Macaca mulatta EEF1A2 – Elongation factor 1-alpha

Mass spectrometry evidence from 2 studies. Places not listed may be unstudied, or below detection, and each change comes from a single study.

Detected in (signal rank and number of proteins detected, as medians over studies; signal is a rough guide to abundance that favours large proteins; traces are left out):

entorhinal cortex — #73 of 1300 (1 study)
primary visual cortex — #73 of 1200 (1 study)
dorsolateral prefrontal cortex — #74 of 1100 (1 study)
spleen — #290 of 6400 (1 study)
fallopian tube — #330 of 6400 (1 study)
facial skin — #840 of 3400 (1 study)
ovary — #1800 of 4400 (1 study)
pancreas — #3300 of 5300 (1 study)